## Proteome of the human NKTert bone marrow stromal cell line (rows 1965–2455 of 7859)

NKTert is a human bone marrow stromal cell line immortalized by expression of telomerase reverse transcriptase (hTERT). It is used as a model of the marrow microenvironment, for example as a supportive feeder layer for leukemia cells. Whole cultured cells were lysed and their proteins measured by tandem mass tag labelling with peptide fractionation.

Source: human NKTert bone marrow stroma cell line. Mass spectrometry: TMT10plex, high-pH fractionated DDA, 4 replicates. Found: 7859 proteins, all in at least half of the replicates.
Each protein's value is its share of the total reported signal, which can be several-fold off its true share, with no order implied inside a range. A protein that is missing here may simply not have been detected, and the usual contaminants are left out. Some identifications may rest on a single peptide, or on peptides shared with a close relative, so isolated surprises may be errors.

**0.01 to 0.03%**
Uncharacterized protein (A0A096LPI6); Alanine--tRNA ligase, mitochondrial (AARS2); ATP-binding cassette sub-family B member 7, mitochondrial (ABCB7); ATP-binding cassette sub-family F member 3 (ABCF3); Acetyl-CoA acetyltransferase, cytosolic (ACAT2); Acyl-coenzyme A thioesterase 2, mitochondrial (ACOT2); Peroxisomal acyl-coenzyme A oxidase 1 (ACOX1); Acetyl-coenzyme A synthetase, cytoplasmic (ACSS2); Actin, alpha cardiac muscle 1 (ACTC1); Actin-related protein 10 (ACTR10).
Gamma-adducin (ADD3); ADP-ribosylhydrolase ARH3 (ADPRS); Adenylosuccinate synthetase isozyme 2 (ADSS2); ATPase family gene 2 protein homolog A (AFG2A); 1-acyl-sn-glycerol-3-phosphate acyltransferase epsilon (AGPAT5); S-adenosylhomocysteine hydrolase-like protein 1 (AHCYL1); Axin interactor, dorsalization-associated protein (AIDA); AH receptor-interacting protein (AIP); Adenylate kinase isoenzyme 1 (AK1); Adenylate kinase 4, mitochondrial (AK4).
RAC-beta serine/threonine-protein kinase (AKT2); Aldehyde dehydrogenase family 16 member A1 (ALDH16A1); Aldehyde dehydrogenase X, mitochondrial (ALDH1B1); Amphiphysin (AMPH); Anaphase-promoting complex subunit 1 (ANAPC1); Anaphase-promoting complex subunit 7 (ANAPC7); Acidic leucine-rich nuclear phosphoprotein 32 family member E (ANP32E); AP-2 complex subunit beta (AP2B1); Apoptotic protease-activating factor 1 (APAF1); Arf-GAP with Rho-GAP domain, ANK repeat and PH domain-containing protein 1 (ARAP1).
Arfaptin-1 (ARFIP1); Rho guanine nucleotide exchange factor 18 (ARHGEF18); Rho guanine nucleotide exchange factor 7 (ARHGEF7); AT-rich interactive domain-containing protein 5B (ARID5B); Damage-control phosphatase ARMT1 (ARMT1); Actin-related protein 2/3 complex subunit 1B (ARPC1B); Set1/Ash2 histone methyltransferase complex subunit ASH2 (ASH2L); ATPase family AAA domain-containing protein 3A (ATAD3A); Autophagy-related protein 16-1 (ATG16L1); Ubiquitin-like-conjugating enzyme ATG3 (ATG3).
Atlastin-2 (ATL2); Serine-protein kinase ATM (ATM); Plasma membrane calcium-transporting ATPase 4 (ATP2B4); ATPase inhibitor, mitochondrial (ATP5IF1); Serine/threonine-protein kinase ATR (ATR); Apoptosis regulator BAX (BAX); BRCA2 and CDKN1A-interacting protein (BCCIP); Mitochondrial chaperone BCS1 (BCS1L); Biliverdin reductase A (BLVRA); 3'(2'),5'-bisphosphate nucleotidase 1 (BPNT1).
Bromodomain-containing protein 2 (BRD2); Bromodomain-containing protein 4 (BRD4); Mitotic checkpoint serine/threonine-protein kinase BUB1 beta (BUB1B); Bystin (BYSL); UPF0505 protein C16orf62 (C16ORF62); C2 domain-containing protein 5 (C2CD5); F-actin-capping protein subunit alpha-1 (CAPZA1); Core-binding factor subunit beta (CBFB); Carbonyl reductase [NADPH] 3 (CBR3); Chromobox protein homolog 1 (CBX1).
Coiled-coil domain-containing protein 50 (CCDC50); Coiled-coil domain-containing protein 9 (CCDC9); Cell cycle progression protein 1 (CCPG1); Vacuolar fusion protein CCZ1 homolog B (CCZ1B); Translation initiation factor eIF2 assembly protein (CDC123); Cyclin-dependent kinase 6 (CDK6); Threonylcarbamoyladenosine tRNA methylthiotransferase (CDKAL1); Centromere-associated protein E (CENPE); Chromosome alignment-maintaining phosphoprotein 1 (CHAMP1); Chromodomain-helicase-DNA-binding protein 1-like (CHD1L).
Chitinase domain-containing protein 1 (CHID1); Charged multivesicular body protein 2b (CHMP2B); Charged multivesicular body protein 3 (CHMP3); Charged multivesicular body protein 7 (CHMP7); CDGSH iron-sulfur domain-containing protein 2 (CISD2); Claudin-11 (CLDN11); Methylosome subunit pICln (CLNS1A); Putative lipid scramblase CLPTM1 (CLPTM1); CCR4-NOT transcription complex subunit 10 (CNOT10); Cytochrome c oxidase assembly factor 7 (COA7).
Coatomer subunit gamma-2 (COPG2); COP9 signalosome complex subunit 5 (COPS5); Cleavage and polyadenylation specificity factor subunit 3 (CPSF3); Cartilage-associated protein (CRTAP); Quinone oxidoreductase (CRYZ); Casein kinase II subunit alpha' (CSNK2A2); C-terminal-binding protein 2 (CTBP2); Transcriptional repressor CTCF (CTCF); Spliceosome-associated protein CWC15 homolog (CWC15); CWF19-like protein 1 (CWF19L1).
Cytochrome c (CYCS); CYFIP-related Rac1 interactor B (CYRIB); DDB1- and CUL4-associated factor 1 (DCAF1); DDB1- and CUL4-associated factor 13 (DCAF13); DNA damage-binding protein 2 (DDB2); ATP-dependent RNA helicase DDX39A (DDX39A); Probable ATP-dependent RNA helicase DDX41 (DDX41); ATP-dependent RNA helicase DHX8 (DHX8); Disco-interacting protein 2 homolog B (DIP2B); Exosome complex exonuclease RRP44 (DIS3).
Dihydrolipoyllysine-residue acetyltransferase component of pyruvate dehydrogenase complex, mitochondrial (DLAT); Dynamin-1 (DNM1); Dipeptidyl peptidase 4 (DPP4); E3 ubiquitin-protein ligase DTX3L (DTX3L); tRNA-dihydrouridine(47) synthase [NAD(P)(+)]-like (DUS3L); Cytoplasmic dynein 2 heavy chain 1 (DYNC2H1); Protein ecdysoneless homolog (ECD); Endothelin-converting enzyme 1 (ECE1); Ethylmalonyl-CoA decarboxylase (ECHDC1); Eukaryotic translation elongation factor 1 epsilon-1 (EEF1E1).
Eukaryotic elongation factor 2 kinase (EEF2K); EH domain-binding protein 1 (EHBP1); Translation initiation factor eIF2B subunit beta (EIF2B2); Eukaryotic translation initiation factor 3 subunit F (EIF3F); Emerin (EMD); Ribosomal RNA small subunit methyltransferase NEP1 (EMG1); Echinoderm microtubule-associated protein-like 1 (EML1); Epidermal growth factor receptor substrate 15 (EPS15); Epidermal growth factor receptor kinase substrate 8 (EPS8); Endoplasmic reticulum-Golgi intermediate compartment protein 2 (ERGIC2).
Enhancer of rudimentary homolog (ERH); ERO1-like protein alpha (ERO1A); Exocyst complex component 8 (EXOC8); Exosome complex component RRP43 (EXOSC8); FAS-associated factor 1 (FAF1); Protein FAM3C (FAM3C); Protein FAM91A1 (FAM91A1); Fibrillin-2 (FBN2); Fibroblast growth factor (FGF2); Four and a half LIM domains protein 1 (FHL1).
FH1/FH2 domain-containing protein 1 (FHOD1); Peptidyl-prolyl cis-trans isomerase FKBP8 (FKBP8); Formin-like protein 3 (FMNL3); Fragile X messenger ribonucleoprotein 1 (FMR1); Formin-binding protein 1-like (FNBP1L); Follistatin-related protein 1 (FSTL1); Alpha-ketoglutarate-dependent dioxygenase FTO (FTO); Galactokinase (GALK1); Transcriptional repressor p66-beta (GATAD2B); Glucosylceramidase (GBA).
Rab GDP dissociation inhibitor alpha (GDI1); Glutamine--fructose-6-phosphate aminotransferase [isomerizing] 2 (GFPT2); Glomulin (GLMN); Bifunctional UDP-N-acetylglucosamine 2-epimerase/N-acetylmannosamine kinase (GNE); N-acetylglucosamine-6-sulfatase (GNS); Golgi-associated PDZ and coiled-coil motif-containing protein (GOPC); Golgi reassembly-stacking protein 2 (GORASP2); Golgi SNAP receptor complex member 1 (GOSR1); G patch domain-containing protein 4 (GPATCH4); Gephyrin (GPHN).
Gasdermin domain containing 1, isoform CRA_d (GSDMD); General transcription factor 3C polypeptide 3 (GTF3C3); Glycogenin-1 (GYG1); Histone H2AX (H2AX); Very-long-chain (3R)-3-hydroxyacyl-CoA dehydratase 3 (HACD3); Heme-binding protein 1 (HEBP1); E3 ISG15--protein ligase HERC5 (HERC5); Beta-hexosaminidase subunit alpha (HEXA); 3-hydroxyisobutyryl-CoA hydrolase, mitochondrial (HIBCH); Huntingtin-interacting protein 1 (HIP1).
Huntingtin-interacting protein 1-related protein (HIP1R); Non-histone chromosomal protein HMG-14 (HMGN1); Hyaluronan mediated motility receptor (HMMR); Heterogeneous nuclear ribonucleoprotein H (HNRNPH1); Histone PARylation factor 1 (HPF1); Hypoxanthine-guanine phosphoribosyltransferase (HPRT1); Protein HTATIP2 (HTATIP2); Interferon-induced protein with tetratricopeptide repeats 2 (IFIT2); Inhibitor of nuclear factor kappa-B kinase subunit beta (IKBKB); Inositol monophosphatase 1 (IMPA1).
Phosphatidylinositol 3,4,5-trisphosphate 5-phosphatase 2 (INPPL1); Integrator complex subunit 13 (INTS13); Iron-responsive element-binding protein 2 (IREB2); Ubiquitin-like protein ISG15 (ISG15); IST1 homolog (IST1); Integrin alpha-5 (ITGA5); Lysine-specific histone demethylase 1A (KDM1A); Kinesin-like protein KIF2C (KIF2C); Kinesin heavy chain isoform 5C (KIF5C); Histone-lysine N-methyltransferase 2A (KMT2A).
Outer kinetochore KNL1 complex subunit KNL1 (KNL1); Importin subunit alpha-7 (KPNA6); Leucine--tRNA ligase, mitochondrial (LARS2); LIM and calponin homology domains-containing protein 1 (LIMCH1); LIM and cysteine-rich domains protein 1 (LMCD1); Lysyl oxidase homolog 2 (LOXL2); Lipoma-preferred partner (LPP); Leupaxin (LPXN); Leucine-rich repeat-containing protein 40 (LRRC40); Leucine-rich repeat-containing protein 57 (LRRC57).
Volume-regulated anion channel subunit LRRC8C (LRRC8C); Protein LSM14 homolog A (LSM14A); Lanosterol synthase (LSS); Cation-dependent mannose-6-phosphate receptor (M6PR); Core histone macro-H2A.2 (MACROH2A2); Magnesium transporter protein 1 (MAGT1); Mitogen-activated protein kinase kinase kinase 4 (MAP3K4); Mitogen-activated protein kinase kinase kinase kinase 4 (MAP4K4); Mitogen-activated protein kinase kinase kinase kinase 5 (MAP4K5); Mitogen-activated protein kinase 3 (MAPK3).
Methionine adenosyltransferase 2 subunit beta (MAT2B); Mitochondrial antiviral-signaling protein (MAVS); Membrane-bound acylglycerophosphatidylinositol O-acyltransferase MBOAT7 (MBOAT7); Methylcrotonoyl-CoA carboxylase beta chain, mitochondrial (MCCC2); Mediator of DNA damage checkpoint protein 1 (MDC1); Methionine aminopeptidase 1 (METAP1); N(6)-adenosine-methyltransferase non-catalytic subunit METTL14 (METTL14); Microfibrillar-associated protein 1 (MFAP1); Mitofusin-2 (MFN2); Mitochondrial genome maintenance exonuclease 1 (MGME1).
[F-actin]-monooxygenase MICAL1 (MICAL1); Methylmalonyl-CoA mutase, mitochondrial (MMUT); MOB kinase activator 1B (MOB1B); Mortality factor 4-like protein 2 (MORF4L2); Methylthioribose-1-phosphate isomerase (MRI1); 39S ribosomal protein L22, mitochondrial (MRPL22); Large ribosomal subunit protein mL37 (MRPL37); Large ribosomal subunit protein mL38 (MRPL38); 39S ribosomal protein L45, mitochondrial (MRPL45); Small ribosomal subunit protein uS2m (MRPS2).
28S ribosomal protein S22, mitochondrial (MRPS22); Small ribosomal subunit protein mS31 (MRPS31); Myocardin-related transcription factor B (MRTFB); mRNA turnover protein 4 homolog (MRTO4); Cytochrome c oxidase subunit 2 (MT-CO2); Metastasis-associated protein MTA1 (MTA1); Methionine synthase reductase (MTRR); N-alpha-acetyltransferase 10 (NAA10); N-alpha-acetyltransferase 35, NatC auxiliary subunit (NAA35); NAD kinase 2, mitochondrial (NADK2).
Alpha-soluble NSF attachment protein (NAPA); Neuron navigator 1 (NAV1); Nibrin (NBN); Condensin-2 complex subunit D3 (NCAPD3); Nuclear cap-binding protein subunit 3 (NCBP3); Neutral cholesterol ester hydrolase 1 (NCEH1); SH2/SH3 adapter protein NCK1 (NCK1); Nucleoporin NDC1 (NDC1); NADH dehydrogenase [ubiquinone] 1 alpha subcomplex subunit 6 (NDUFA6); NADH dehydrogenase [ubiquinone] flavoprotein 2, mitochondrial (NDUFV2).
Negative elongation factor B (NELFB); Negative elongation factor C/D (NELFCD); Negative elongation factor E (NELFE); NIF3-like protein 1 (NIF3L1); MKI67 FHA domain-interacting nucleolar phosphoprotein (NIFK); N-myc-interactor (NMI); RNA-binding protein NOB1 (NOB1); Nucleolar protein 8 (NOL8); Neurogenic locus notch homolog protein 2 (NOTCH2); Epididymal secretory protein E1 (NPC2).
5'-nucleotidase domain-containing protein 1 (NT5DC1); 5'-nucleotidase domain-containing protein 2 (NT5DC2); N-terminal Xaa-Pro-Lys N-methyltransferase 1 (NTMT1); ADP-sugar pyrophosphatase (NUDT5); Protein numb homolog (NUMB); Nuclear pore complex protein Nup160 (NUP160); Nucleoporin Nup37 (NUP37); Nucleoporin p58/p45 (NUP58); Nuclear pore glycoprotein p62 (NUP62); Nuclear valosin-containing protein-like (NVL).
Inositol polyphosphate 5-phosphatase OCRL (OCRL); Oxysterol-binding protein-related protein 3 (OSBPL3); Ubiquitin thioesterase otulin (OTULIN); Prolyl 3-hydroxylase 3 (P3H3); Phosphofurin acidic cluster sorting protein 1 (PACS1); Protein kinase C and casein kinase substrate in neurons protein 3 (PACSIN3); Polyadenylate-binding protein-interacting protein 1 (PAIP1); p21-activated protein kinase-interacting protein 1 (PAK1IP1); Serine/threonine-protein kinase PAK 4 (PAK4); Protein PAT1 homolog 1 (PATL1).
Protein PBDC1 (PBDC1); Phosphoenolpyruvate carboxykinase (PCK2); 2',5'-phosphodiesterase 12 (PDE12); [Pyruvate dehydrogenase [acetyl-transferring]]-phosphatase 1, mitochondrial (PDP1); Inactive tyrosine-protein kinase PEAK1 (PEAK1); Phosphatidylethanolamine-binding protein 1 (PEBP1); Peroxisomal biogenesis factor 19 (PEX19); Prefoldin subunit 2 (PFDN2); Phosphorylated adapter RNA export protein (PHAX); PHD finger-like domain-containing protein 5A (PHF5A).
Phosphatidylinositol 4-kinase type 2-alpha (PI4K2A); Phosphatidylinositol 4-kinase beta (PI4KB); GPI-anchor transamidase component PIGT (PIGT); Peptidyl-prolyl cis-trans isomerase NIMA-interacting 1 (PIN1); Phosphatidylinositol transfer protein alpha isoform (PITPNA); Perilipin-2 (PLIN2); Xaa-Arg dipeptidase (PM20D2); Phosphomevalonate kinase (PMVK); Bifunctional polynucleotide phosphatase/kinase (PNKP); Podocalyxin (PODXL).
Pogo transposable element with ZNF domain (POGZ); Polymerase delta-interacting protein 2 (POLDIP2); Polymerase delta-interacting protein 3 (POLDIP3); DNA polymerase epsilon subunit 3 (POLE3); DNA-directed RNA polymerase I subunit RPA2 (POLR1B); DNA-directed RNA polymerase I subunit RPA49 (POLR1E); DNA-directed RNA polymerase III subunit RPC1 (POLR3A); NADPH--cytochrome P450 reductase (POR); Protein PPAN-P2RY11 (PPAN); Phosphopantothenate--cysteine ligase (PPCS).
Peptidyl-prolyl cis-trans isomerase H (PPIH); Protein phosphatase inhibitor 2 (PPP1R2); Protein phosphatase 1 regulatory subunit 7 (PPP1R7); Protein phosphatase 3 catalytic subunit alpha (PPP3CA); Serine/threonine-protein phosphatase 4 regulatory subunit 1 (PPP4R1); Serine/threonine-protein phosphatase 4 regulatory subunit 2 (PPP4R2); Serine/threonine-protein phosphatase 4 regulatory subunit 3A (PPP4R3A); Serine/threonine-protein phosphatase 6 catalytic subunit (PPP6C); Serine/threonine-protein phosphatase 6 regulatory subunit 3 (PPP6R3); 5'-AMP-activated protein kinase catalytic subunit alpha-1 (PRKAA1).
Protein kinase C alpha type (PRKCA); Phosphoribosyl pyrophosphate synthase-associated protein 2 (PRPSAP2); Proteasome subunit beta type-4 (PSMB4); Proteasome subunit beta type-6 (PSMB6); 26S proteasome non-ATPase regulatory subunit 9 (PSMD9); Proteasome activator complex subunit 4 (PSME4); Small ribosomal subunit protein mS39 (PTCD3); Pseudouridylate synthase 7 homolog (PUS7); Peroxidasin homolog (PXDN); Pyrroline-5-carboxylate reductase 2 (PYCR2).
Dihydropteridine reductase (QDPR); Rab11 family-interacting protein 5 (RAB11FIP5); Ras-related protein Rab-18 (RAB18); Ras-related protein Rab-21 (RAB21); Ras-related protein Rab-35 (RAB35); Ras-related protein Rab-5C (RAB5C); Rab GTPase-activating protein 1-like (RABGAP1L); Geranylgeranyl transferase type-2 subunit beta (RABGGTB); Rab-like protein 6 (RABL6); E3 ubiquitin-protein ligase RAD18 (RAD18).
UV excision repair protein RAD23 homolog A (RAD23A); RAF proto-oncogene serine/threonine-protein kinase (RAF1); Ras GTPase-activating protein 2 (RASA2); Ras GTPase-activating protein nGAP (RASAL2); RB1-inducible coiled-coil protein 1 (RB1CC1); RNA-binding protein 5 (RBM5); RNA-binding protein 6 (RBM6); Retinol dehydrogenase 14 (RDH14); Receptor expression-enhancing protein 5 (REEP5); RAB11-binding protein RELCH (RELCH).
RalBP1-associated Eps domain-containing protein 1 (REPS1); RNA exonuclease 4 (REXO4); Replication factor C subunit 3 (RFC3); Raftlin (RFTN1); Transforming protein RhoA (RHOA); Ras and Rab interactor 1 (RIN1); Ribosomal oxygenase 2 (RIOX2); RNA ligase 1 (RLIG1); Regulator of microtubule dynamics protein 1 (RMDN1); E3 ubiquitin-protein ligase RNF114 (RNF114).
Large ribosomal subunit protein eL38 (RPL38); Large ribosomal subunit protein P2 (RPLP2); 40S ribosomal protein S17 (RPS17); Ras-related GTP-binding protein C (RRAGC); RRP15-like protein (RRP15); Ras suppressor protein 1 (RSU1); Protein RTF2 homolog (RTFDC1); RUN and FYVE domain-containing protein 2 (RUFY2); Sacsin (SACS); Protein strawberry notch homolog 1 (SBNO1).
SR-related and CTD-associated factor 4 (SCAF4); SR-related and CTD-associated factor 8 (SCAF8); N-terminal kinase-like protein (SCYL1); Succinate dehydrogenase [ubiquinone] iron-sulfur subunit, mitochondrial (SDHB); Protein SEC13 homolog (SEC13); Protein transport protein Sec24B (SEC24B); Nucleoporin SEH1 (SEH1L); Septin 10, isoform CRA_c (SEPT10); Septin-11 (SEPT11); Small EDRK-rich factor 2 (SERF2).
Leukocyte elastase inhibitor (SERPINB1); Serpin B8 (SERPINB8); Probable helicase senataxin (SETX); Splicing factor 3A subunit 2 (SF3A2); Splicing factor 3B subunit 6 (SF3B6); Splicing factor, suppressor of white-apricot homolog (SFSWAP); Sphingosine-1-phosphate lyase 1 (SGPL1); Adapter SH3BGRL (SH3BGRL); NAD-dependent protein deacetylase sirtuin-1 (SIRT1); Superkiller complex protein 2 (SKIC2).
Superkiller complex protein 8 (SKIC8); SLAIN motif-containing protein 2 (SLAIN2); Electrogenic aspartate/glutamate antiporter SLC25A13, mitochondrial (SLC25A13); Equilibrative nucleobase transporter 1 (SLC43A3); SWI/SNF-related matrix-associated actin-dependent regulator of chromatin subfamily A member 2 (SMARCA2); SWI/SNF-related matrix-associated actin-dependent regulator of chromatin subfamily E member 1 (SMARCE1); Structural maintenance of chromosomes protein 5 (SMC5); Structural maintenance of chromosomes protein 6 (SMC6); Synaptosomal-associated protein 29 (SNAP29); Beta-2-syntrophin (SNTB2).
Sorting nexin-17 (SNX17); Sorting nexin-27 (SNX27); Kinetochore protein Spc25 (SPC25); Msx2-interacting protein (SPEN); S1 RNA-binding domain-containing protein 1 (SRBD1); Splicing regulatory glutamine/lysine-rich protein 1 (SREK1); SLIT-ROBO Rho GTPase-activating protein 1 (SRGAP1); Signal recognition particle 19 kDa protein (SRP19); Serine/arginine-rich splicing factor 11 (SRSF11); Signal transducer and activator of transcription 2 (STAT2).
Signal transducer and activator of transcription 5B (STAT5B); Signal transducer and activator of transcription 6 (STAT6); Metalloreductase STEAP3 (STEAP3); STE20/SPS1-related proline-alanine-rich protein kinase (STK39); Stathmin (STMN2); Striatin (STRN); Syntaxin-5 (STX5); Succinate--CoA ligase [ADP-forming] subunit beta, mitochondrial (SUCLA2); SUN domain-containing protein 2 (SUN2); Supervillin (SVIL).
Nesprin-3 (SYNE3); Synaptojanin-1 (SYNJ1); Synergin gamma (SYNRG); Serine/threonine-protein kinase TAO1 (TAOK1); Serine/threonine-protein kinase TAO3 (TAOK3); Threonine--tRNA ligase, mitochondrial (TARS2); TBC1 domain family member 13 (TBC1D13); TBC1 domain family member 2A (TBC1D2); TBC1 domain family member 2B (TBC1D2B); TBC1 domain family member 5 (TBC1D5).
TBC1 domain family member 9B (TBC1D9B); Tubulin-specific chaperone C (TBCC); V-type proton ATPase 116 kDa subunit a 3 (TCIRG1); Telomere length regulation protein TEL2 homolog (TELO2); THO complex subunit 5 (THOC5); tRNA (guanine(6)-N(2))-methyltransferase THUMP3 (THUMPD3); Nucleolysin TIAR (TIAL1); Translation machinery-associated protein 16 (TMA16); Calcium load-activated calcium channel (TMCO1); Transmembrane emp24 domain-containing protein 7 (TMED7).
Transmembrane emp24 domain-containing protein 9 (TMED9); Voltage-gated monoatomic cation channel TMEM109 (TMEM109); Transportin-3 (TNPO3); Mitochondrial import receptor subunit TOM40 homolog (TOMM40); Mitochondrial import receptor subunit TOM5 homolog (TOMM5); Torsin-1A-interacting protein 2 (TOR1AIP2); TNF receptor-associated factor 2 (TRAF2); CCA tRNA nucleotidyltransferase 1, mitochondrial (TRNT1); Tuberin (TSC2); Tumor susceptibility gene 101 protein (TSG101).
TELO2-interacting protein 1 homolog (TTI1); Tubulin--tyrosine ligase-like protein 12 (TTLL12); Titin (TTN); Twinfilin-2 (TWF2); UDP-N-acetylhexosamine pyrophosphorylase-like protein 1 (UAP1L1); Ubiquitin-60S ribosomal protein L40 (UBA52); Ubiquitin-conjugating enzyme E2 C (UBE2C); Ubiquitin-conjugating enzyme E2 K (UBE2K); Ubiquitin-conjugating enzyme E2 N (UBE2N); Ubiquitin-protein ligase E3A (UBE3A).
Ubiquitin conjugation factor E4 B (UBE4B); Putative E3 ubiquitin-protein ligase UBR7 (UBR7); Ubiquitin recognition factor in ER-associated degradation protein 1 (UFD1); Regulator of nonsense transcripts 3B (UPF3B); Cytochrome b-c1 complex subunit 7 (UQCRB); Cytochrome b-c1 complex subunit Rieske, mitochondrial (UQCRFS1); Nucleolar pre-ribosomal-associated protein 1 (URB1); Up-regulator of cell proliferation (URGCP); Uroporphyrinogen decarboxylase (UROD); Ubiquitin carboxyl-terminal hydrolase 11 (USP11).
Ubiquitin carboxyl-terminal hydrolase 13 (USP13); Ubiquitin carboxyl-terminal hydrolase 25 (USP25); Ubiquitin carboxyl-terminal hydrolase 32 (USP32); Probable U3 small nucleolar RNA-associated protein 11 (UTP11); U3 small nucleolar RNA-associated protein 18 homolog (UTP18); Protein VAC14 homolog (VAC14); Synaptic vesicle membrane protein VAT-1 homolog-like (VAT1L); Vacuolar protein sorting-associated protein 33B (VPS33B); Vam6/Vps39-like protein (VPS39); Vacuolar protein sorting-associated protein 4B (VPS4B).
Syndetin (VPS50); von Willebrand factor A domain-containing protein 8 (VWA8); Actin-binding protein WASF2 (WASF2); WD repeat and FYVE domain-containing protein 1 (WDFY1); WD repeat-containing protein 26 (WDR26); WD repeat-containing protein 46 (WDR46); WD repeat-containing protein 48 (WDR48); WD repeat-containing protein 6 (WDR6); WD repeat-containing protein 74 (WDR74); Wolframin (WFS1).
WD repeat domain phosphoinositide-interacting protein 2 (WIPI2); ATPase WRNIP1 (WRNIP1); Exportin-6 (XPO6); Transcriptional coactivator YAP1 (YAP1); Zinc finger CCCH domain-containing protein 4 (ZC3H4); Zinc finger CCCH domain-containing protein 7A (ZC3H7A); Zinc finger CCCH domain-containing protein 7B (ZC3H7B); Nuclear-interacting partner of ALK (ZC3HC1); Zinc finger matrin-type protein 2 (ZMAT2); CAAX prenyl protease 1 homolog (ZMPSTE24).
Zinc finger MYM-type protein 4 (ZMYM4).